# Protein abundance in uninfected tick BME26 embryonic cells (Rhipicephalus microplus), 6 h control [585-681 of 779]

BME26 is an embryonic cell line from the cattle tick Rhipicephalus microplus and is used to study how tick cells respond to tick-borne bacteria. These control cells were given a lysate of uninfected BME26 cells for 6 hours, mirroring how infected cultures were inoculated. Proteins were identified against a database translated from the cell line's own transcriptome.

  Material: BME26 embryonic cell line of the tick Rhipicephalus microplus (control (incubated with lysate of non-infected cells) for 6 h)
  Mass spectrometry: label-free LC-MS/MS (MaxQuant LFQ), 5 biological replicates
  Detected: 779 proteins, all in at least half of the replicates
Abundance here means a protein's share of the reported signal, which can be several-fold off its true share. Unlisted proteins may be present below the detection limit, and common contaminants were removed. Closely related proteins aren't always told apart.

{"rank": 585, "gene_or_accession": "BmE26USP-58122ExtractedCDS[Rhipicephalus", "description": "glutathione s-transferase", "share (ppm)": 160, "found_in": "4/5"}
{"rank": 586, "gene_or_accession": "BmE26USP-26000ExtractedCDS[Rhipicephalus", "description": "Ribosome biogenesis protein - Nop58p/Nop5p", "share (ppm)": 160, "found_in": "5/5"}
{"rank": 587, "gene_or_accession": "BmE26USP-66528ExtractedCDS[Rhipicephalus", "description": "Fructose-16-bisphosphatase", "share (ppm)": 160, "found_in": "5/5"}
{"rank": 588, "gene_or_accession": "BmE26USP-70999ExtractedCDS[Rhipicephalus", "description": "Glutaredoxin-related protein - probable fragment", "share (ppm)": 160, "found_in": "5/5"}
{"rank": 589, "gene_or_accession": "BmE26USP-23225ExtractedCDS[Rhipicephalus", "description": "Triosephosphate isomerase", "share (ppm)": 160, "found_in": "5/5"}
{"rank": 590, "gene_or_accession": "BmE26USP-62557ExtractedCDS[Rhipicephalus", "description": "transformer 2 alpha homolog (Drosophila) - identical protein binding - RNA splicing - mRNA processing - nucleus - protein binding - RNA binding", "share (ppm)": 150, "found_in": "5/5"}
{"rank": 591, "gene_or_accession": "BmE26USP-26229ExtractedCDS[Rhipicephalus", "description": "GTP-binding ADP-ribosylation factor-like protein ARL1", "share (ppm)": 150, "found_in": "5/5"}
{"rank": 592, "gene_or_accession": "BmE26USP-77975ExtractedCDS[Rhipicephalus", "description": "Methyltransferases", "share (ppm)": 150, "found_in": "4/5"}
{"rank": 593, "gene_or_accession": "BmE26USP-70604ExtractedCDS[Rhipicephalus", "description": "ADP-ribosylation factor-like 8Ba - late endosome membrane - lysosomal membrane - spindle - mitosis - cytoskeleton - cytoplasm", "share (ppm)": 150, "found_in": "5/5"}
{"rank": 594, "gene_or_accession": "BmE26USP-70507ExtractedCDS[Rhipicephalus", "description": "Inducible metalloproteinase Ixodes scapularis - signalP detected", "share (ppm)": 150, "found_in": "5/5"}
{"rank": 595, "gene_or_accession": "BmE26USP-60647ExtractedCDS[Rhipicephalus", "description": "Unknown product", "share (ppm)": 150, "found_in": "5/5"}
{"rank": 596, "gene_or_accession": "BmE26USP-63579ExtractedCDS[Rhipicephalus", "description": "nuclear receptor coactivator 5 strongylocentrotus purpuratus", "share (ppm)": 150, "found_in": "5/5"}
{"rank": 597, "gene_or_accession": "BmE26USP-63954ExtractedCDS[Rhipicephalus", "description": "Aldo/keto reductase family", "share (ppm)": 150, "found_in": "5/5"}
{"rank": 598, "gene_or_accession": "BmE26USP-48516ExtractedCDS[Rhipicephalus", "description": "secreted peptide precursor - signalP detected", "share (ppm)": 150, "found_in": "5/5"}
{"rank": 599, "gene_or_accession": "BmE26USP-75352ExtractedCDS[Rhipicephalus", "description": "", "share (ppm)": 150, "found_in": "5/5"}
{"rank": 600, "gene_or_accession": "BmE26USP-67718ExtractedCDS[Rhipicephalus", "description": "Mitochondrial inner membrane protein (mitofilin)", "share (ppm)": 150, "found_in": "5/5"}
{"rank": 601, "gene_or_accession": "BmE26USP-4225ExtractedCDS[Rhipicephalusm", "description": "receptor-mediated endocytosis", "share (ppm)": 150, "found_in": "4/5"}
{"rank": 602, "gene_or_accession": "BmE26USP-66449ExtractedCDS[Rhipicephalus", "description": "RNA helicase - probable fragment", "share (ppm)": 150, "found_in": "5/5"}
{"rank": 603, "gene_or_accession": "BmE26USP-60699ExtractedCDS[Rhipicephalus", "description": "Unknown product", "share (ppm)": 150, "found_in": "5/5"}
{"rank": 604, "gene_or_accession": "BmE26USP-61537ExtractedCDS[Rhipicephalus", "description": "Glyoxalase", "share (ppm)": 150, "found_in": "5/5"}
{"rank": 605, "gene_or_accession": "BmE26USP-61286ExtractedCDS[Rhipicephalus", "description": "Ras suppressor protein (contains leucine-rich repeats)", "share (ppm)": 150, "found_in": "5/5"}
{"rank": 606, "gene_or_accession": "BmE26USP-67413ExtractedCDS[Rhipicephalus", "description": "Ornithine aminotransferase - signalP detected", "share (ppm)": 150, "found_in": "4/5"}
{"rank": 607, "gene_or_accession": "BmE26USP-62924ExtractedCDS[Rhipicephalus", "description": "Nuclear helicase MOP-3/SNO (DEAD-box superfamily)", "share (ppm)": 150, "found_in": "5/5"}
{"rank": 608, "gene_or_accession": "BmE26USP-77551ExtractedCDS[Rhipicephalus", "description": "hyaluronan / mrna binding family partial", "share (ppm)": 150, "found_in": "5/5"}
{"rank": 609, "gene_or_accession": "BmE26USP-4731ExtractedCDS[Rhipicephalusm", "description": "Dihydrolipoamide dehydrogenase - probable fragment", "share (ppm)": 150, "found_in": "4/5"}
{"rank": 610, "gene_or_accession": "BmE26USP-65354ExtractedCDS[Rhipicephalus", "description": "translation initiation factor 5b eif-5b - Membrane anchor detected - 20 NetOglyc sites", "share (ppm)": 150, "found_in": "5/5"}
{"rank": 611, "gene_or_accession": "BmE26USP-27094ExtractedCDS[Rhipicephalus", "description": "Rho guanine nucleotide exchange factor CDEP", "share (ppm)": 150, "found_in": "5/5"}
{"rank": 612, "gene_or_accession": "BmE26USP-64620ExtractedCDS[Rhipicephalus", "description": "Esterases and lipases - probable fragment", "share (ppm)": 140, "found_in": "5/5"}
{"rank": 613, "gene_or_accession": "BmE26USP-3827ExtractedCDS[Rhipicephalusm", "description": "", "share (ppm)": 140, "found_in": "5/5"}
{"rank": 614, "gene_or_accession": "BmE26USP-74743ExtractedCDS[Rhipicephalus", "description": "Hypothetical protein", "share (ppm)": 140, "found_in": "5/5"}
{"rank": 615, "gene_or_accession": "BmE26USP-64749ExtractedCDS[Rhipicephalus", "description": "late endosomal/lysosomal adaptor", "share (ppm)": 140, "found_in": "5/5"}
{"rank": 616, "gene_or_accession": "BmE26USP-672ExtractedCDS[Rhipicephalusmi", "description": "Copine", "share (ppm)": 140, "found_in": "5/5"}
{"rank": 617, "gene_or_accession": "BmE26USP-64748ExtractedCDS[Rhipicephalus", "description": "bric a brac 1 - AT DNA binding - regulation of transcription - probable fragment - 27 NetOglyc sites", "share (ppm)": 140, "found_in": "4/5"}
{"rank": 618, "gene_or_accession": "BmE26USP-2286ExtractedCDS[Rhipicephalusm", "description": "ribosomal protein S24", "share (ppm)": 140, "found_in": "5/5"}
{"rank": 619, "gene_or_accession": "BmE26USP-2996ExtractedCDS[Rhipicephalusm", "description": "microtubule-associated protein partial - probable fragment", "share (ppm)": 140, "found_in": "5/5"}
{"rank": 620, "gene_or_accession": "BmE26USP-65177ExtractedCDS[Rhipicephalus", "description": "fatty acyl-CoA elongase", "share (ppm)": 140, "found_in": "5/5"}
{"rank": 621, "gene_or_accession": "BmE26USP-48575ExtractedCDS[Rhipicephalus", "description": "TFIIF-interacting CTD phosphatase - Membrane anchor detected", "share (ppm)": 140, "found_in": "5/5"}
{"rank": 622, "gene_or_accession": "BmE26USP-69523ExtractedCDS[Rhipicephalus", "description": "Nucleotide excision repair factor NEF2 RAD23 component - 27 NetOglyc sites", "share (ppm)": 140, "found_in": "5/5"}
{"rank": 623, "gene_or_accession": "BmE26USP-70700ExtractedCDS[Rhipicephalus", "description": "dUTPase - probable fragment", "share (ppm)": 140, "found_in": "4/5"}
{"rank": 624, "gene_or_accession": "BmE26USP-65059ExtractedCDS[Rhipicephalus", "description": "Monocarboxylate transporter - probable fragment", "share (ppm)": 130, "found_in": "5/5"}
{"rank": 625, "gene_or_accession": "BmE26USP-63582ExtractedCDS[Rhipicephalus", "description": "Small nuclear ribonucleoprotein-associated protein B' - identical protein binding - RNA splicing - mRNA processing - U7 snRNP - spliceosomal complex", "share (ppm)": 130, "found_in": "5/5"}
{"rank": 626, "gene_or_accession": "BmE26USP-77645ExtractedCDS[Rhipicephalus", "description": "ubiquinol-cytochrome c reductase complex", "share (ppm)": 130, "found_in": "5/5"}
{"rank": 627, "gene_or_accession": "BmE26USP-51823ExtractedCDS[Rhipicephalus", "description": "abc transporter c family member - probable fragment", "share (ppm)": 130, "found_in": "5/5"}
{"rank": 628, "gene_or_accession": "BmE26USP-78002ExtractedCDS[Rhipicephalus", "description": "Ras-like protein A - R3/R4 cell fate commitment - regulation of Notch signaling pathway - negative regulation of innate immune response - defense", "share (ppm)": 130, "found_in": "3/5"}
{"rank": 629, "gene_or_accession": "BmE26USP-4856ExtractedCDS[Rhipicephalusm", "description": "Protein tyrosine kinase - probable fragment", "share (ppm)": 130, "found_in": "4/5"}
{"rank": 630, "gene_or_accession": "BmE26USP-57823ExtractedCDS[Rhipicephalus", "description": "Myosin class I heavy chain - probable fragment", "share (ppm)": 130, "found_in": "5/5"}
{"rank": 631, "gene_or_accession": "BmE26USP-48747ExtractedCDS[Rhipicephalus", "description": "Inorganic pyrophosphatase/Nucleosome remodeling factor subunit NURF38 - probable fragment", "share (ppm)": 130, "found_in": "5/5"}
{"rank": 632, "gene_or_accession": "BmE26USP-48631ExtractedCDS[Rhipicephalus", "description": "NADH-ubiquinone oxidoreductase NDUFS3/30 kDa subunit - probable fragment", "share (ppm)": 130, "found_in": "5/5"}
{"rank": 633, "gene_or_accession": "BmE26USP-60760ExtractedCDS[Rhipicephalus", "description": "secreted peptide precursor partial", "share (ppm)": 130, "found_in": "4/5"}
{"rank": 634, "gene_or_accession": "BmE26USP-75842ExtractedCDS[Rhipicephalus", "description": "ribosomal protein S21", "share (ppm)": 130, "found_in": "5/5"}
{"rank": 635, "gene_or_accession": "BmE26USP-SigP-75766SigPeptidesequence[Rh", "description": "mediator of RNA polymerase II transcription subunit 12-like - signalP detected", "share (ppm)": 130, "found_in": "5/5"}
{"rank": 636, "gene_or_accession": "BmE26USP-77297ExtractedCDS[Rhipicephalus", "description": "WD40 repeat stress protein/actin interacting protein", "share (ppm)": 130, "found_in": "3/5"}
{"rank": 637, "gene_or_accession": "BmE26USP-65609ExtractedCDS[Rhipicephalus", "description": "20S proteasome regulatory subunit beta type PSMB4/PRE4", "share (ppm)": 130, "found_in": "4/5"}
{"rank": 638, "gene_or_accession": "BmE26USP-SigP-76427SigPeptidesequence[Rh", "description": "Secreted metalloprotease", "share (ppm)": 130, "found_in": "4/5"}
{"rank": 639, "gene_or_accession": "BmE26USP-78480ExtractedCDS[Rhipicephalus", "description": "heat shock-related protein", "share (ppm)": 130, "found_in": "3/5"}
{"rank": 640, "gene_or_accession": "BmE26USP-439ExtractedCDS[Rhipicephalusmi", "description": "coiled-coil-helix-coiled-coil-helix domain-containing protein 2", "share (ppm)": 130, "found_in": "5/5"}
{"rank": 641, "gene_or_accession": "BmE26USP-60836ExtractedCDS[Rhipicephalus", "description": "Cytosolic sorting protein GGA2/TOM1 - probable fragment - 15 NetOglyc sites", "share (ppm)": 130, "found_in": "5/5"}
{"rank": 642, "gene_or_accession": "BmE26USP-4946ExtractedCDS[Rhipicephalusm", "description": "Isocitrate dehydrogenase alpha subunit", "share (ppm)": 120, "found_in": "5/5"}
{"rank": 643, "gene_or_accession": "BmE26USP-61554ExtractedCDS[Rhipicephalus", "description": "", "share (ppm)": 120, "found_in": "4/5"}
{"rank": 644, "gene_or_accession": "BmE26USP-66397ExtractedCDS[Rhipicephalus", "description": "Ras homology family", "share (ppm)": 120, "found_in": "5/5"}
{"rank": 645, "gene_or_accession": "BmE26USP-7849ExtractedCDS[Rhipicephalusm", "description": "eukaryotic translation initiation factor", "share (ppm)": 120, "found_in": "5/5"}
{"rank": 646, "gene_or_accession": "BmE26USP-70632ExtractedCDS[Rhipicephalus", "description": "Unknown product", "share (ppm)": 120, "found_in": "3/5"}
{"rank": 647, "gene_or_accession": "BmE26USP-66763ExtractedCDS[Rhipicephalus", "description": "Splicing factor U2AF large subunit (RRM superfamily) - probable fragment - Membrane anchor detected", "share (ppm)": 120, "found_in": "5/5"}
{"rank": 648, "gene_or_accession": "BmE26USP-67308ExtractedCDS[Rhipicephalus", "description": "Protein TTN-1 isoform e - I band - A band - transferase", "share (ppm)": 120, "found_in": "5/5"}
{"rank": 649, "gene_or_accession": "BmE26USP-67447ExtractedCDS[Rhipicephalus", "description": "Zinc finger matrin-type protein 5 - RNA splicing - zinc ion binding - mRNA processing - cytoplasm - U12-type spliceosomal complex", "share (ppm)": 120, "found_in": "4/5"}
{"rank": 650, "gene_or_accession": "BmE26USP-27063ExtractedCDS[Rhipicephalus", "description": "small nuclear ribonucleoprotein D3 - histone pre-mRNA DCP binding - catalytic step 2 spliceosome - enzyme binding - cytoplasm - U12-type spliceosomal", "share (ppm)": 120, "found_in": "5/5"}
{"rank": 651, "gene_or_accession": "BmE26USP-58858ExtractedCDS[Rhipicephalus", "description": "Acyl-CoA synthetase - probable fragment", "share (ppm)": 120, "found_in": "5/5"}
{"rank": 652, "gene_or_accession": "BmE26USP-64474ExtractedCDS[Rhipicephalus", "description": "26S proteasome regulatory complex subunit RPN2/PSMD1", "share (ppm)": 120, "found_in": "3/5"}
{"rank": 653, "gene_or_accession": "BmE26USP-78170ExtractedCDS[Rhipicephalus", "description": "hypothetical protein", "share (ppm)": 120, "found_in": "5/5"}
{"rank": 654, "gene_or_accession": "BmE26USP-25785ExtractedCDS[Rhipicephalus", "description": "downstream of receptor kinase - probable fragment", "share (ppm)": 120, "found_in": "5/5"}
{"rank": 655, "gene_or_accession": "BmE26USP-65471ExtractedCDS[Rhipicephalus", "description": "E3 ubiquitin-protein ligase MIB2-like - probable fragment", "share (ppm)": 120, "found_in": "5/5"}
{"rank": 656, "gene_or_accession": "BmE26USP-68621ExtractedCDS[Rhipicephalus", "description": "b-cell receptor-associated protein - signalP detected", "share (ppm)": 120, "found_in": "4/5"}
{"rank": 657, "gene_or_accession": "BmE26USP-64583ExtractedCDS[Rhipicephalus", "description": "Medium-chain acyl-CoA dehydrogenase - probable fragment", "share (ppm)": 120, "found_in": "4/5"}
{"rank": 658, "gene_or_accession": "BmE26USP-58818ExtractedCDS[Rhipicephalus", "description": "Predicted dehydrogenase", "share (ppm)": 110, "found_in": "5/5"}
{"rank": 659, "gene_or_accession": "BmE26USP-6552ExtractedCDS[Rhipicephalusm", "description": "tick transposon partial", "share (ppm)": 110, "found_in": "4/5"}
{"rank": 660, "gene_or_accession": "BmE26USP-77904ExtractedCDS[Rhipicephalus", "description": "tick transposon - probable fragment", "share (ppm)": 110, "found_in": "3/5"}
{"rank": 661, "gene_or_accession": "BmE26USP-63502ExtractedCDS[Rhipicephalus", "description": "Vacuolar assembly/sorting protein DID4", "share (ppm)": 110, "found_in": "5/5"}
{"rank": 662, "gene_or_accession": "BmE26USP-77127ExtractedCDS[Rhipicephalus", "description": "striated muscle cell differentiation - regulation of long-term neuronal synaptic plasticity - negative regulation of neuron", "share (ppm)": 110, "found_in": "4/5"}
{"rank": 663, "gene_or_accession": "BmE26USP-25610ExtractedCDS[Rhipicephalus", "description": "LIM and SH3 domain protein F42H10.3 - striated muscle dense body - metal ion binding - cell junction - zinc ion binding - biological_process -", "share (ppm)": 110, "found_in": "5/5"}
{"rank": 664, "gene_or_accession": "BmE26USP-70032ExtractedCDS[Rhipicephalus", "description": "Translation elongation factor EF-1 alpha/Tu - probable fragment", "share (ppm)": 110, "found_in": "4/5"}
{"rank": 665, "gene_or_accession": "BmE26USP-70368ExtractedCDS[Rhipicephalus", "description": "cullin associated and neddylation disassociated 1 - positive regulation of RNA polymerase II transcriptional preinitiation complex assembly -", "share (ppm)": 110, "found_in": "3/5"}
{"rank": 666, "gene_or_accession": "BmE26USP-70724ExtractedCDS[Rhipicephalus", "description": "golgi integral membrane protein 4", "share (ppm)": 110, "found_in": "4/5"}
{"rank": 667, "gene_or_accession": "BmE26USP-23062ExtractedCDS[Rhipicephalus", "description": "chloride channel protein", "share (ppm)": 110, "found_in": "3/5"}
{"rank": 668, "gene_or_accession": "BmE26USP-73147ExtractedCDS[Rhipicephalus", "description": "Dihydrolipoamide dehydrogenase", "share (ppm)": 110, "found_in": "4/5"}
{"rank": 669, "gene_or_accession": "BmE26USP-70661ExtractedCDS[Rhipicephalus", "description": "Translation initiation factor 4F ribosome/mRNA-bridging subunit (eIF-4G) - probable fragment - 29 NetOglyc sites", "share (ppm)": 110, "found_in": "5/5"}
{"rank": 670, "gene_or_accession": "BmE26USP-65492ExtractedCDS[Rhipicephalus", "description": "ribosomal protein L35a", "share (ppm)": 110, "found_in": "5/5"}
{"rank": 671, "gene_or_accession": "BmE26USP-SigP-61301SigPeptidesequence[Rh", "description": "Enoyl-CoA hydratase/isomerase - probable fragment - signalP detected", "share (ppm)": 110, "found_in": "5/5"}
{"rank": 672, "gene_or_accession": "BmE26USP-760ExtractedCDS[Rhipicephalusmi", "description": "dsRNA-activated protein kinase inhibitor P58 contains TPR and DnaJ - probable fragment", "share (ppm)": 110, "found_in": "4/5"}
{"rank": 673, "gene_or_accession": "BmE26USP-75956ExtractedCDS[Rhipicephalus", "description": "conserved hypothetical protein", "share (ppm)": 110, "found_in": "5/5"}
{"rank": 674, "gene_or_accession": "BmE26USP-65807ExtractedCDS[Rhipicephalus", "description": "ribosomal protein S29", "share (ppm)": 100, "found_in": "4/5"}
{"rank": 675, "gene_or_accession": "BmE26USP-73445ExtractedCDS[Rhipicephalus", "description": "molecular chaperone of the grpe family partial - probable fragment", "share (ppm)": 100, "found_in": "5/5"}
{"rank": 676, "gene_or_accession": "BmE26USP-64825ExtractedCDS[Rhipicephalus", "description": "miple - heparin binding - extracellular region - growth factor - biological_process - signalP detected", "share (ppm)": 100, "found_in": "3/5"}
{"rank": 677, "gene_or_accession": "BmE26USP-74890ExtractedCDS[Rhipicephalus", "description": "20S proteasome regulatory subunit beta type PSMB3/PUP3", "share (ppm)": 100, "found_in": "4/5"}
{"rank": 678, "gene_or_accession": "BmE26USP-76251ExtractedCDS[Rhipicephalus", "description": "Sorting nexin SNX6/TFAF2 contains PX domain", "share (ppm)": 100, "found_in": "5/5"}
{"rank": 679, "gene_or_accession": "BmE26USP-21010ExtractedCDS[Rhipicephalus", "description": "tick transposon", "share (ppm)": 100, "found_in": "3/5"}
{"rank": 680, "gene_or_accession": "BmE26USP-69448ExtractedCDS[Rhipicephalus", "description": "zinc carboxypeptidase partial - signalP detected", "share (ppm)": 100, "found_in": "5/5"}
{"rank": 681, "gene_or_accession": "BmE26USP-63478ExtractedCDS[Rhipicephalus", "description": "ubiquitin-protein ligase - protein ubiquitination - zinc ion binding", "share (ppm)": 100, "found_in": "5/5"}